GlcCer 34:1;O2

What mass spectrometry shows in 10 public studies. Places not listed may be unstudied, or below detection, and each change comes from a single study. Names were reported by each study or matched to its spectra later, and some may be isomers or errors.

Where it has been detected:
- blood plasma (Homo sapiens) — 5 studies
- blood serum (Homo sapiens) — 2 studies
- MDA-MB-468 cells (Homo sapiens) — 1 study
- K562 cells (Homo sapiens) — 1 study
- liver (Homo sapiens) — 1 study
- umbilical cord blood plasma (Homo sapiens) — 1 study
- cord blood plasma (Homo sapiens) — 1 study
- intestinal lumen (Homo sapiens) — 1 study
- stool (Homo sapiens) — 1 study

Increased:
- 370 µM homocysteine for 24 h vs 100 µM methionine at 0 h [human MDA-MB-468 breast cancer cells]: 2.2× (n=4)
- 370 µM homocysteine for 48 h vs 100 µM methionine at 0 h [human MDA-MB-468 breast cancer cells]: 1.7× (n=4)